**Glycine max LOC100806720 TATA-binding protein interacting (TIP20) domain-containing protein**

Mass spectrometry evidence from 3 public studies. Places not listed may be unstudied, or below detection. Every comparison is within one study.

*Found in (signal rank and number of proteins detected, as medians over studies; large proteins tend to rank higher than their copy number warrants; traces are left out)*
• leaf | no. 1500 of 7200 (1 study)
• root | no. 2000 of 5500 (1 study)
• alternative protein food | no. 1900 of 4300 (1 study)